Proteome of unstimulated human chronic lymphocytic leukemia B cells from peripheral blood (1 to 433 of 3035)

Leukemic B cells were purified from the blood of untreated chronic lymphocytic leukemia patients with unmutated IGHV by negative selection and density centrifugation. They were lysed before any ex vivo stimulation, giving the baseline from which a B-cell receptor activation time course was followed.

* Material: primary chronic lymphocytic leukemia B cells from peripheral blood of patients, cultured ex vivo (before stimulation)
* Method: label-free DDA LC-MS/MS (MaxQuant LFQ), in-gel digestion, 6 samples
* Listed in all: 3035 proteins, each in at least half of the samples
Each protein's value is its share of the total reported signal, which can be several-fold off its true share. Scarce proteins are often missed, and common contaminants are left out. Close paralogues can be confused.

symbol	protein	amount (%)	detected_in
ACTB/ACTG1	Actin, cytoplasmic 1	4.9	6/6
VIM	Vimentin	1.5	6/6
TPI1	Triosephosphate isomerase	1.2	6/6
GAPDH	Glyceraldehyde-3-phosphate dehydrogenase	1.2	6/6
LCP1	Plastin-2	1	6/6
H2AC20/H2AC18	Histone H2A type 2-C	1	6/6
PPIA	Peptidyl-prolyl cis-trans isomerase A	0.89	6/6
MYH9	Myosin-9	0.81	6/6
ENO1	Alpha-enolase	0.77	6/6
YWHAZ	14-3-3 protein zeta/delta	0.75	6/6
CFL1	Cofilin-1	0.74	6/6
PEBP1	Phosphatidylethanolamine-binding protein 1	0.73	6/6
H2BC21/H2BC3/H2BC17/…	Histone H2B type 2-E	0.72	6/6
LTA4H	Leukotriene A-4 hydrolase	0.72	6/6
CORO1A	Coronin-1A	0.7	6/6
HSPA8	Heat shock cognate 71 kDa protein	0.68	6/6
EEF1A1/EEF1A1P5	Elongation factor 1-alpha 1	0.68	6/6
TUBA1B	Tubulin alpha-1B chain	0.67	6/6
HNRNPA2B1	Heterogeneous nuclear ribonucleoproteins A2/B1	0.67	6/6
ATP5F1A	ATP synthase F(1) complex subunit alpha, mitochondrial	0.65	6/6
HNRNPK	Heterogeneous nuclear ribonucleoprotein K	0.64	6/6
PKM	Pyruvate kinase PKM	0.63	6/6
HSP90AB1	Heat shock protein HSP 90-beta	0.63	6/6
PGK1	Phosphoglycerate kinase 1	0.59	6/6
ANXA6	Annexin A6	0.57	6/6
MSN	Moesin	0.57	6/6
H4C1	Histone H4	0.56	6/6
LMNB1	Lamin-B1	0.55	6/6
ALDOA	Fructose-bisphosphate aldolase A	0.52	6/6
HNRNPU	Heterogeneous nuclear ribonucleoprotein U	0.51	6/6
H3-3A	Histone H3.3	0.51	6/6
HSPD1	60 kDa heat shock protein, mitochondrial	0.51	6/6
ATP5F1B	ATP synthase F(1) complex subunit beta, mitochondrial	0.49	6/6
PTPN6	Tyrosine-protein phosphatase non-receptor type 6	0.47	6/6
GDI2	Rab GDP dissociation inhibitor beta	0.45	6/6
CLTC	Clathrin heavy chain 1	0.43	6/6
UBA1	Ubiquitin-like modifier-activating enzyme 1	0.43	6/6
TUBB4B	Tubulin beta-4B chain	0.42	6/6
MDH2	Malate dehydrogenase, mitochondrial	0.41	6/6
EEF2	Elongation factor 2	0.4	6/6
PRDX1	Peroxiredoxin-1	0.39	6/6
NCL	Nucleolin	0.37	6/6
PFN1	Profilin-1	0.37	6/6
HNRNPA1/HNRNPA1L2	Heterogeneous nuclear ribonucleoprotein A1	0.35	6/6
RPS27A/UBA52/UBB/…	Ubiquitin-ribosomal protein eS31 fusion protein	0.32	6/6
ANXA2/ANXA2P2	Annexin A2	0.32	6/6
RAN	GTP-binding nuclear protein Ran	0.32	6/6
SFPQ	Splicing factor, proline- and glutamine-rich	0.31	6/6
PTBP1	Polypyrimidine tract-binding protein 1	0.31	6/6
XRCC5	X-ray repair cross-complementing protein 5	0.31	6/6
EZR	Ezrin	0.31	6/6
CAP1	Adenylyl cyclase-associated protein 1	0.3	6/6
GANAB	Neutral alpha-glucosidase AB	0.3	6/6
XRCC6	X-ray repair cross-complementing protein 6	0.29	6/6
PDIA3	Protein disulfide-isomerase A3	0.29	6/6
PARP1	Poly [ADP-ribose] polymerase 1	0.29	6/6
TLN1	Talin-1	0.29	6/6
HNRNPC	Heterogeneous nuclear ribonucleoproteins C1/C2	0.28	6/6
ACTR3	Actin-related protein 3	0.28	6/6
HSP90AA1	Heat shock protein HSP 90-alpha	0.28	6/6
TALDO1	Transaldolase	0.28	6/6
WDR1	WD repeat-containing protein 1	0.28	6/6
MDH1	Malate dehydrogenase, cytoplasmic	0.27	6/6
HNRNPD	Heterogeneous nuclear ribonucleoprotein D0	0.27	6/6
IQGAP1	Ras GTPase-activating-like protein IQGAP1	0.27	6/6
FLNA	Filamin-A	0.26	6/6
SOD1	Superoxide dismutase [Cu-Zn]	0.26	6/6
HSP90B1	Endoplasmin	0.26	6/6
3641732400		0.26	6/6
CLIC1	Chloride intracellular channel protein 1	0.25	6/6
PARK7	Parkinson disease protein 7	0.25	6/6
DHX9	ATP-dependent RNA helicase A	0.25	6/6
VCP	Transitional endoplasmic reticulum ATPase	0.24	6/6
PGAM1	Phosphoglycerate mutase 1	0.24	6/6
APEX1	DNA repair nuclease/redox regulator APEX1	0.24	6/6
HNRNPA3	Heterogeneous nuclear ribonucleoprotein A3	0.23	6/6
ARPC1B	Actin-related protein 2/3 complex subunit 1B	0.23	6/6
RAC2	Ras-related C3 botulinum toxin substrate 2	0.23	6/6
HNRNPM	Heterogeneous nuclear ribonucleoprotein M	0.23	6/6
H2BC14/H2BC15/H2BC9/…	Histone H2B type 1-M	0.22	6/6
TKT	Transketolase	0.22	6/6
PHB1	Prohibitin 1	0.22	6/6
ARPC2	Actin-related protein 2/3 complex subunit 2	0.21	6/6
ANXA5	Annexin A5	0.21	6/6
GSTP1	Glutathione S-transferase P	0.21	6/6
TUFM	Elongation factor Tu, mitochondrial	0.21	6/6
SERPINB1	Leukocyte elastase inhibitor	0.2	6/6
COTL1	Coactosin-like protein	0.2	6/6
CAND1	Cullin-associated NEDD8-dissociated protein 1	0.2	6/6
LDHA	L-lactate dehydrogenase A chain	0.2	6/6
SPTAN1	Spectrin alpha chain, non-erythrocytic 1	0.2	6/6
ACTN4	Alpha-actinin-4	0.19	6/6
LDHB	L-lactate dehydrogenase B chain	0.19	6/6
HNRNPL	Heterogeneous nuclear ribonucleoprotein L	0.19	6/6
VDAC1	Non-selective voltage-gated ion channel VDAC1	0.19	6/6
NUMA1	Nuclear mitotic apparatus protein 1	0.19	6/6
RPS3	Small ribosomal subunit protein uS3	0.18	6/6
DDX39B	Spliceosome RNA helicase DDX39B	0.18	6/6
HSPA1B/HSPA1A	Heat shock 70 kDa protein 1B	0.17	6/6
HNRNPF	Heterogeneous nuclear ribonucleoprotein F	0.17	6/6
PCBP1	Poly(rC)-binding protein 1	0.17	6/6
PRDX6	Peroxiredoxin-6	0.17	6/6
ACO2	Aconitate hydratase, mitochondrial	0.17	6/6
HADHA	Trifunctional enzyme subunit alpha, mitochondrial	0.17	6/6
NPM1	Nucleophosmin	0.16	6/6
RACK1	Small ribosomal subunit protein RACK1	0.16	6/6
RPSA	Small ribosomal subunit protein uS2	0.16	6/6
PHB2	Prohibitin-2	0.16	6/6
GLUD1/GLUD2	Glutamate dehydrogenase 1, mitochondrial	0.16	6/6
TMPO	Lamina-associated polypeptide 2, isoform alpha	0.16	6/6
ARHGDIB	Rho GDP-dissociation inhibitor 2	0.16	6/6
MATR3	Matrin-3	0.16	6/6
ATIC	Bifunctional purine biosynthesis protein ATIC	0.16	6/6
CCT2	T-complex protein 1 subunit beta	0.15	6/6
HSD17B10	3-hydroxyacyl-CoA dehydrogenase type-2	0.15	6/6
HSPA5	Endoplasmic reticulum chaperone BiP	0.15	6/6
SHMT2	Serine hydroxymethyltransferase, mitochondrial	0.15	6/6
GNAI2	Guanine nucleotide-binding protein G(i) subunit alpha-2	0.15	6/6
TCP1	T-complex protein 1 subunit alpha	0.15	6/6
CS	Citrate synthase, mitochondrial	0.15	6/6
DDX5	Probable ATP-dependent RNA helicase DDX5	0.15	6/6
GPI	Glucose-6-phosphate isomerase	0.14	6/6
HMGB1/HMGB1P1	High mobility group protein B1	0.14	6/6
CCT7	T-complex protein 1 subunit eta	0.14	6/6
HNRNPUL2	Heterogeneous nuclear ribonucleoprotein U-like protein 2	0.14	6/6
RNH1	Ribonuclease inhibitor	0.14	6/6
SPTBN1	Spectrin beta chain, non-erythrocytic 1	0.14	6/6
ILF2	Interleukin enhancer-binding factor 2	0.14	6/6
SLC25A6	ADP/ATP translocase 3	0.14	6/6
RPLP0/RPLP0P6	Large ribosomal subunit protein uL10	0.14	6/6
TPM3	Tropomyosin alpha-3 chain	0.14	6/6
ACTR2	Actin-related protein 2	0.14	6/6
SET/SETSIP	Protein SET	0.14	6/6
ANXA11	Annexin A11	0.13	6/6
LMNB2	Lamin-B2	0.13	6/6
EEF1G	Elongation factor 1-gamma	0.13	6/6
HK1	Hexokinase-1	0.13	6/6
HLA-DRA	HLA class II histocompatibility antigen, DR alpha chain	0.13	6/6
CCT8	T-complex protein 1 subunit theta	0.13	6/6
KPNB1	Importin subunit beta-1	0.13	6/6
HNRNPR	Heterogeneous nuclear ribonucleoprotein R	0.13	6/6
PDCD6IP	Programmed cell death 6-interacting protein	0.13	6/6
VDAC2	Non-selective voltage-gated ion channel VDAC2	0.13	6/6
PFKL	ATP-dependent 6-phosphofructokinase, liver type	0.13	6/6
TUBB	Tubulin beta chain	0.13	6/6
PGM2	Phosphopentomutase	0.13	6/6
ILF3	Interleukin enhancer-binding factor 3	0.13	6/6
CAPG	Macrophage-capping protein	0.12	6/6
SYK	Tyrosine-protein kinase SYK	0.12	6/6
ANP32A	Acidic leucine-rich nuclear phosphoprotein 32 family member A	0.12	6/6
CAPZA1	F-actin-capping protein subunit alpha-1	0.12	6/6
CCT4	T-complex protein 1 subunit delta	0.12	6/6
HCLS1	Hematopoietic lineage cell-specific protein	0.12	6/6
PLCG2	1-phosphatidylinositol 4,5-bisphosphate phosphodiesterase gamma-2	0.12	6/6
CCT6A	T-complex protein 1 subunit zeta	0.12	6/6
AHCY	Adenosylhomocysteinase	0.12	6/6
GOT2	Aspartate aminotransferase, mitochondrial	0.12	6/6
DDX17	Probable ATP-dependent RNA helicase DDX17	0.12	6/6
PCBP2	Poly(rC)-binding protein 2	0.12	6/6
SND1	Staphylococcal nuclease domain-containing protein 1	0.12	6/6
HSPA4	Heat shock 70 kDa protein 4	0.12	6/6
CAPZB	F-actin-capping protein subunit beta	0.11	6/6
HNRNPH1	Heterogeneous nuclear ribonucleoprotein H	0.11	6/6
SEPTIN7	Septin-7	0.11	6/6
SERPINB9	Serpin B9	0.11	6/6
WARS1	Tryptophan--tRNA ligase, cytoplasmic	0.11	6/6
CNDP2	Cytosolic non-specific dipeptidase	0.11	6/6
CCT3	T-complex protein 1 subunit gamma	0.11	6/6
PTPRC	Receptor-type tyrosine-protein phosphatase C	0.11	6/6
HLA-DRB1	HLA class II histocompatibility antigen, DRB1 beta chain	0.11	6/6
PSME2	Proteasome activator complex subunit 2	0.11	6/6
CALR	Calreticulin	0.11	6/6
DDX1	ATP-dependent RNA helicase DDX1	0.11	6/6
CAT	Catalase	0.11	6/6
EIF4A1	Eukaryotic initiation factor 4A-I	0.11	6/6
FBL	rRNA 2'-O-methyltransferase fibrillarin	0.11	6/6
PSME1	Proteasome activator complex subunit 1	0.11	6/6
IL16	Pro-interleukin-16	0.1	6/6
RBMX	RNA-binding motif protein, X chromosome	0.1	6/6
HSPA9	Stress-70 protein, mitochondrial	0.1	6/6
HADHB	Trifunctional enzyme subunit beta, mitochondrial	0.1	6/6
ALDH9A1	4-trimethylaminobutyraldehyde dehydrogenase	0.1	6/6
ACLY	ATP-citrate synthase	0.1	6/6
NONO	Non-POU domain-containing octamer-binding protein	0.1	6/6
ESYT1	Extended synaptotagmin-1	0.1	6/6
SNRNP200	U5 small nuclear ribonucleoprotein 200 kDa helicase	0.1	6/6
SLC25A3	Solute carrier family 25 member 3	0.099	6/6
DECR1	2,4-dienoyl-CoA reductase [(3E)-enoyl-CoA-producing], mitochondrial	0.099	6/6
ALOX5	Polyunsaturated fatty acid 5-lipoxygenase	0.098	6/6
AKR1B1	Aldo-keto reductase family 1 member B1	0.098	6/6
SWAP70	Switch-associated protein 70	0.097	6/6
UBE2N	Ubiquitin-conjugating enzyme E2 N	0.097	6/6
UQCRC2	Cytochrome b-c1 complex subunit 2, mitochondrial	0.097	6/6
SEPTIN9	Septin-9	0.096	6/6
TAGLN2	Transgelin-2	0.096	6/6
YWHAE	14-3-3 protein epsilon	0.096	6/6
SF3B1	Splicing factor 3B subunit 1	0.096	6/6
RPA1	Replication protein A 70 kDa DNA-binding subunit	0.094	6/6
ARPC4	Actin-related protein 2/3 complex subunit 4	0.094	6/6
RPN1	Dolichyl-diphosphooligosaccharide--protein glycosyltransferase subunit 1	0.093	6/6
GLO1	Lactoylglutathione lyase	0.093	6/6
NME2	Nucleoside diphosphate kinase B	0.093	6/6
CCT5	T-complex protein 1 subunit epsilon	0.093	6/6
HNRNPA0	Heterogeneous nuclear ribonucleoprotein A0	0.092	6/6
YWHAB	14-3-3 protein beta/alpha	0.092	6/6
CSK	Tyrosine-protein kinase CSK	0.091	6/6
YWHAQ	14-3-3 protein theta	0.091	6/6
CD74	HLA class II histocompatibility antigen gamma chain	0.091	6/6
EFTUD2	116 kDa U5 small nuclear ribonucleoprotein component	0.091	6/6
STIP1	Stress-induced-phosphoprotein 1	0.091	6/6
IMMT	MICOS complex subunit MIC60	0.09	6/6
IDH2	Isocitrate dehydrogenase [NADP], mitochondrial	0.088	6/6
NSF	Vesicle-fusing ATPase	0.088	6/6
TRIM28	Transcription intermediary factor 1-beta	0.088	6/6
PPP2R1A	Serine/threonine-protein phosphatase 2A 65 kDa regulatory subunit A alpha isoform	0.088	6/6
CKAP4	Cytoskeleton-associated protein 4	0.087	6/6
ATP5PO	ATP synthase peripheral stalk subunit OSCP, mitochondrial	0.087	6/6
SEPTIN6	Septin-6	0.087	6/6
LRPPRC	Leucine-rich PPR motif-containing protein, mitochondrial	0.086	6/6
APRT	Adenine phosphoribosyltransferase	0.085	6/6
UQCRC1	Cytochrome b-c1 complex subunit 1, mitochondrial	0.085	6/6
ARHGAP25	Rho GTPase-activating protein 25	0.084	6/6
PRDX2	Peroxiredoxin-2	0.084	6/6
TWF2	Twinfilin-2	0.084	6/6
CAPN1	Calpain-1 catalytic subunit	0.083	6/6
RPL12	Large ribosomal subunit protein uL11	0.083	6/6
PSMA7	Proteasome subunit alpha type-7	0.082	6/6
EIF3A	Eukaryotic translation initiation factor 3 subunit A	0.082	6/6
GSR	Glutathione reductase, mitochondrial	0.082	6/6
ALB	Albumin	0.081	6/6
MVP	Major vault protein	0.081	6/6
CRYZ	Quinone oxidoreductase	0.081	6/6
SRSF3	Serine/arginine-rich splicing factor 3	0.081	6/6
PPP1CA	Serine/threonine-protein phosphatase PP1-alpha catalytic subunit	0.08	6/6
PRKCB	Protein kinase C beta type	0.08	6/6
IGHM	Immunoglobulin heavy constant mu	0.08	6/6
PGD	6-phosphogluconate dehydrogenase, decarboxylating	0.08	6/6
NPEPPS	Puromycin-sensitive aminopeptidase	0.078	6/6
ETFA	Electron transfer flavoprotein subunit alpha, mitochondrial	0.078	6/6
EHD1	EH domain-containing protein 1	0.077	6/6
ADH5	Alcohol dehydrogenase class-3	0.077	6/6
G6PD	Glucose-6-phosphate 1-dehydrogenase	0.077	6/6
SQOR	Sulfide:quinone oxidoreductase, mitochondrial	0.076	6/6
ABHD14B	Putative protein-lysine deacylase ABHD14B	0.076	6/6
FERMT3	Fermitin family homolog 3	0.076	6/6
SEPTIN2	Septin-2	0.076	6/6
SRSF1	Serine/arginine-rich splicing factor 1	0.075	6/6
SMCHD1	Structural maintenance of chromosomes flexible hinge domain-containing protein 1	0.075	6/6
ACADM	Medium-chain specific acyl-CoA dehydrogenase, mitochondrial	0.074	6/6
SF3B3	Splicing factor 3B subunit 3	0.074	6/6
PDIA6	Protein disulfide-isomerase A6	0.074	6/6
ATP5F1C	ATP synthase F(1) complex subunit gamma, mitochondrial	0.074	6/6
NAGK	N-acetyl-D-glucosamine kinase	0.073	6/6
RPS5	Small ribosomal subunit protein uS7	0.073	6/6
RBBP4	Histone-binding protein RBBP4	0.073	6/6
OGDH	2-oxoglutarate dehydrogenase complex component E1	0.073	6/6
GRHPR	Glyoxylate reductase/hydroxypyruvate reductase	0.073	6/6
P4HB	Protein disulfide-isomerase	0.073	6/6
PRPF19	Pre-mRNA-processing factor 19	0.073	6/6
PABPC1	Polyadenylate-binding protein 1	0.072	6/6
ELAVL1	ELAV-like protein 1	0.072	6/6
INPP5D	Phosphatidylinositol 3,4,5-trisphosphate 5-phosphatase 1	0.072	6/6
KHSRP	Far upstream element-binding protein 2	0.072	6/6
ESD	S-formylglutathione hydrolase	0.072	6/6
IRAG2	Inositol 1,4,5-triphosphate receptor associated 2	0.071	6/6
CDC42	Cell division control protein 42 homolog	0.071	6/6
RPN2	Dolichyl-diphosphooligosaccharide--protein glycosyltransferase subunit 2	0.07	6/6
HSPE1	10 kDa heat shock protein, mitochondrial	0.07	6/6
HCFC1	Host cell factor 1	0.07	6/6
COPA	Coatomer subunit alpha	0.07	6/6
ECHS1	Enoyl-CoA hydratase, mitochondrial	0.07	6/6
FUBP1	Far upstream element-binding protein 1	0.069	6/6
TPP1	Tripeptidyl-peptidase 1	0.069	6/6
PA2G4	Proliferation-associated protein 2G4	0.069	6/6
CCAR2	Cell cycle and apoptosis regulator protein 2	0.069	6/6
VARS1	Valine--tRNA ligase	0.069	6/6
DHX15	ATP-dependent RNA helicase DHX15	0.068	6/6
CAMK2D	Calcium/calmodulin-dependent protein kinase type II subunit delta	0.068	6/6
AK2	Adenylate kinase 2, mitochondrial	0.068	6/6
LSP1	Lymphocyte-specific protein 1	0.067	6/6
UGP2	UTP--glucose-1-phosphate uridylyltransferase	0.067	6/6
ACAT1	Acetyl-CoA acetyltransferase, mitochondrial	0.067	6/6
ARHGDIA	Rho GDP-dissociation inhibitor 1	0.066	6/6
XPO1	Exportin-1	0.066	6/6
TMT1A	Thiol S-methyltransferase TMT1A	0.066	6/6
RBM14	RNA-binding protein 14	0.066	6/6
AKR1A1	Aldo-keto reductase family 1 member A1	0.066	6/6
HLA-A	HLA class I histocompatibility antigen, A alpha chain	0.065	6/6
TSN	Translin	0.065	6/6
LYN	Tyrosine-protein kinase Lyn	0.064	6/6
YWHAG	14-3-3 protein gamma	0.064	6/6
PRDX5	Peroxiredoxin-5, mitochondrial	0.064	6/6
ATP5PB	ATP synthase peripheral stalk subunit b, mitochondrial	0.064	6/6
ECH1	Delta(3,5)-Delta(2,4)-dienoyl-CoA isomerase, mitochondrial	0.063	6/6
PSMA1	Proteasome subunit alpha type-1	0.063	6/6
SART3	Spliceosome associated factor 3, U4/U6 recycling protein	0.063	6/6
OTUB1	Ubiquitin thioesterase OTUB1	0.063	6/6
PGLS	6-phosphogluconolactonase	0.063	6/6
NUDT21	Cleavage and polyadenylation specificity factor subunit 5	0.063	6/6
TCL1A	T-cell leukemia/lymphoma protein 1A	0.063	6/6
GRB2	Growth factor receptor-bound protein 2	0.062	6/6
ARHGAP45	Rho GTPase-activating protein 45	0.062	6/6
EIF5A/EIF5AL1/EIF5A2	Eukaryotic translation initiation factor 5A-1	0.062	6/6
GLOD4	Glyoxalase domain-containing protein 4	0.062	6/6
VDAC3	Non-selective voltage-gated ion channel VDAC3	0.061	6/6
AP1B1	AP-1 complex subunit beta-1	0.061	6/6
PRDX3	Thioredoxin-dependent peroxide reductase, mitochondrial	0.061	6/6
SOD2	Superoxide dismutase [Mn], mitochondrial	0.061	6/6
SMC1A	Structural maintenance of chromosomes protein 1A	0.06	6/6
EPRS1	Bifunctional glutamate/proline--tRNA ligase	0.06	6/6
USP5	Ubiquitin carboxyl-terminal hydrolase 5	0.06	6/6
PDCD4	Programmed cell death protein 4	0.06	6/6
SSB	Lupus La protein	0.06	6/6
HSD17B4	Peroxisomal multifunctional enzyme type 2	0.06	6/6
HIBCH	3-hydroxyisobutyryl-CoA hydrolase, mitochondrial	0.059	6/6
PSMD2	26S proteasome non-ATPase regulatory subunit 2	0.059	6/6
EIF4A3	Eukaryotic initiation factor 4A-III	0.059	6/6
RCC2	Protein RCC2	0.059	6/6
SDHA	Succinate dehydrogenase [ubiquinone] flavoprotein subunit, mitochondrial	0.059	6/6
RTCB	RNA-splicing ligase RtcB homolog	0.058	6/6
DBNL	Drebrin-like protein	0.058	6/6
ERP29	Endoplasmic reticulum resident protein 29	0.058	6/6
DARS1	Aspartate--tRNA ligase, cytoplasmic	0.058	6/6
CA1	Carbonic anhydrase 1	0.058	6/6
GNB1	Guanine nucleotide-binding protein G(I)/G(S)/G(T) subunit beta-1	0.058	6/6
SF3A1	Splicing factor 3A subunit 1	0.058	6/6
SNX2	Sorting nexin-2	0.058	6/6
API5	Apoptosis inhibitor 5	0.057	6/6
FCRL3	Fc receptor-like protein 3	0.057	5/6
PFKP	ATP-dependent 6-phosphofructokinase, platelet type	0.057	6/6
MAGOH/MAGOHB	Protein mago nashi homolog	0.057	6/6
PPIB	Peptidyl-prolyl cis-trans isomerase B	0.057	6/6
RPL11	Large ribosomal subunit protein uL5	0.057	6/6
U2AF2	Splicing factor U2AF 65 kDa subunit	0.057	6/6
DDB1	DNA damage-binding protein 1	0.057	6/6
PAK2	Serine/threonine-protein kinase PAK 2	0.056	6/6
RPS7	Small ribosomal subunit protein eS7	0.056	6/6
HNRNPUL1	Heterogeneous nuclear ribonucleoprotein U-like protein 1	0.056	6/6
CYFIP2	Cytoplasmic FMR1-interacting protein 2	0.056	6/6
PRPS1	Ribose-phosphate pyrophosphokinase 1	0.056	6/6
MAPK1	Mitogen-activated protein kinase 1	0.056	6/6
RECQL	ATP-dependent DNA helicase Q1	0.055	6/6
POTEE/POTEI/POTEF	POTE ankyrin domain family member E	0.055	6/6
PSMA6	Proteasome subunit alpha type-6	0.055	6/6
RALY	RNA-binding protein Raly	0.055	6/6
TXNDC5	Thioredoxin domain-containing protein 5	0.055	6/6
HVCN1	Voltage-gated hydrogen channel 1	0.055	6/6
PSMA2	Proteasome subunit alpha type-2	0.054	6/6
HBD	Hemoglobin subunit delta	0.054	6/6
ETFB	Electron transfer flavoprotein subunit beta	0.054	6/6
PSMB1	Proteasome subunit beta type-1	0.054	6/6
RAP1B/RAP1BL	Ras-related protein Rap-1b	0.054	6/6
PSMA4	Proteasome subunit alpha type-4	0.054	6/6
DCPS	m7GpppX diphosphatase	0.054	6/6
CORO7	Coronin-7	0.053	6/6
SARS1	Serine--tRNA ligase, cytoplasmic	0.053	6/6
DNM2	Dynamin-2	0.053	6/6
APPL1	DCC-interacting protein 13-alpha	0.053	6/6
VPS35	Vacuolar protein sorting-associated protein 35	0.053	6/6
SNU13	NHP2-like protein 1	0.053	6/6
GLS	Glutaminase kidney isoform, mitochondrial	0.052	6/6
GSTO1	Glutathione S-transferase omega-1	0.052	6/6
RAB7A	Ras-related protein Rab-7a	0.052	6/6
ARF3	ADP-ribosylation factor 3	0.052	6/6
USP7	Ubiquitin carboxyl-terminal hydrolase 7	0.052	6/6
CYRIB	CYFIP-related Rac1 interactor B	0.052	6/6
EIF3B	Eukaryotic translation initiation factor 3 subunit B	0.052	6/6
CSE1L	Exportin-2	0.052	6/6
TUBA4A	Tubulin alpha-4A chain	0.052	6/6
COPB1	Coatomer subunit beta	0.052	6/6
IMPDH2	Inosine-5'-monophosphate dehydrogenase 2	0.051	6/6
SUCLG2	Succinate--CoA ligase [GDP-forming] subunit beta, mitochondrial	0.051	6/6
IARS2	Isoleucine--tRNA ligase, mitochondrial	0.051	6/6
COPG1	Coatomer subunit gamma-1	0.051	6/6
RPS10/RPS10P5	Small ribosomal subunit protein eS10	0.051	6/6
RUVBL1	RuvB-like 1	0.05	6/6
CSTB	Cystatin-B	0.05	6/6
AIFM1	Apoptosis-inducing factor 1, mitochondrial	0.05	6/6
DPP3	Dipeptidyl peptidase 3	0.05	6/6
GPX1	Glutathione peroxidase 1	0.049	6/6
IFI16	Gamma-interferon-inducible protein 16	0.049	6/6
SMC3	Structural maintenance of chromosomes protein 3	0.049	6/6
ADK	Adenosine kinase	0.049	6/6
RHOA	Transforming protein RhoA	0.049	6/6
TKFC	Triokinase/FMN cyclase	0.049	6/6
ADAR	Double-stranded RNA-specific adenosine deaminase	0.048	6/6
EPB41	Protein 4.1	0.048	6/6
RNPEP	Aminopeptidase B	0.048	6/6
TARDBP	TAR DNA-binding protein 43	0.048	6/6
PDIA4	Protein disulfide-isomerase A4	0.048	6/6
PRMT1	Protein arginine N-methyltransferase 1	0.048	6/6
ACAA2	3-ketoacyl-CoA thiolase, mitochondrial	0.047	6/6
GART	Trifunctional purine biosynthetic protein adenosine-3	0.047	6/6
ANP32E	Acidic leucine-rich nuclear phosphoprotein 32 family member E	0.047	6/6
HADH	Hydroxyacyl-coenzyme A dehydrogenase, mitochondrial	0.047	6/6
PML	Protein PML	0.047	6/6
EEF1D	Elongation factor 1-delta	0.047	6/6
TRA2B	Transformer-2 protein homolog beta	0.047	6/6
EIF3L	Eukaryotic translation initiation factor 3 subunit L	0.046	6/6
EIF4A2	Eukaryotic initiation factor 4A-II	0.046	6/6
PSMA3	Proteasome subunit alpha type-3	0.046	6/6
DDX6	Probable ATP-dependent RNA helicase DDX6	0.046	6/6
DPYSL2	Dihydropyrimidinase-related protein 2	0.046	6/6
ARPC3	Actin-related protein 2/3 complex subunit 3	0.046	6/6
NDUFS1	NADH-ubiquinone oxidoreductase 75 kDa subunit, mitochondrial	0.046	6/6
DGKA	Diacylglycerol kinase alpha	0.046	6/6
PSMD13	26S proteasome non-ATPase regulatory subunit 13	0.046	6/6
ALDH5A1	Succinate-semialdehyde dehydrogenase, mitochondrial	0.046	6/6
PSMD11	26S proteasome non-ATPase regulatory subunit 11	0.045	6/6
UBE2I	SUMO-conjugating enzyme UBC9	0.045	6/6
RPS12	Small ribosomal subunit protein eS12	0.045	6/6
NNT	NAD(P) transhydrogenase, mitochondrial	0.045	6/6
PSMB8	Proteasome subunit beta type-8	0.045	6/6
SMARCC2	SWI/SNF complex subunit SMARCC2	0.045	6/6
MAP4	Microtubule-associated protein 4	0.044	6/6
MTHFD1	C-1-tetrahydrofolate synthase, cytoplasmic	0.044	6/6
ARHGAP17	Rho GTPase-activating protein 17	0.044	6/6
LASP1	LIM and SH3 domain protein 1	0.044	6/6
SRRT	Serrate RNA effector molecule homolog	0.044	6/6
FARSB	Phenylalanine--tRNA ligase beta subunit	0.044	6/6
PSMC4	26S proteasome regulatory subunit 6B	0.044	6/6
RTRAF	RNA transcription, translation and transport factor protein	0.044	6/6
GATD3	Glutamine amidotransferase-like class 1 domain-containing protein 3, mitochondrial	0.044	6/6
RPS20	Small ribosomal subunit protein uS10	0.043	6/6
HNRNPH3	Heterogeneous nuclear ribonucleoprotein H3	0.043	6/6
SEC31A	Protein transport protein Sec31A	0.043	6/6
PGM1	Phosphoglucomutase-1	0.043	6/6
EVL	Ena/VASP-like protein	0.043	6/6
DLAT	Dihydrolipoyllysine-residue acetyltransferase component of pyruvate dehydrogenase complex, mitochondrial	0.043	6/6
SYNCRIP	Heterogeneous nuclear ribonucleoprotein Q	0.043	6/6
STX7	Syntaxin-7	0.043	6/6
FH	Fumarate hydratase, mitochondrial	0.042	6/6
STK4	Serine/threonine-protein kinase 4	0.042	6/6

Values are each protein's share of the total signal. Hemoglobin beta and alpha chains rank among the most abundant proteins, showing red-cell carryover into the purified B cells. Other abundant proteins are typical of a resting lymphocyte: actin and vimentin, glycolytic enzymes, and leukocyte-restricted proteins such as plastin-2 (LCP1), coronin-1A and the phosphatase SHP-1 (PTPN6).